# PPL, Periplakin, Sus scrofa

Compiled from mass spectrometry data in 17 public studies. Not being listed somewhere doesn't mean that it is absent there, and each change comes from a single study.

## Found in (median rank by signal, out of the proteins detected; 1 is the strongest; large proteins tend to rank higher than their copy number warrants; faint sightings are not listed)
pancreatic ductal organoids; no. 98 of 8300 (1 study)
anterior pituitary cells; no. 130 of 6400 (1 study)
bladder urothelium; no. 45 of 490 (1 study)
endometrium; no. 210 of 5100 (1 study)
IPEC-J2 cells; no. 160 of 2000 (1 study)
IPEC-J2 cells (Sus scrofa with Salmonella enterica); no. 180 of 2100 (1 study)
lung; no. 220 of 2800 (2 studies, 120 to 320)
lung lower lobe; no. 420 of 3200 (1 study)
lung upper lobe; no. 440 of 2900 (1 study)
lung; no. 630 of 4200 (2 studies, 170 to 1100)
fermented sausage (Sus scrofa with Lactococcus lactis); no. 660 of 1900 (1 study)
vocal fold; no. 700 of 1600 (1 study)
liver; no. 1700 of 5600 (1 study)
left atrium; no. 2400 of 5200 (1 study)
pancreas; no. 3000 of 6500 (2 studies, 2600 to 3300)
longissimus dorsi muscle; no. 3100 of 5100 (1 study)
right ventricle; no. 3300 of 5000 (1 study)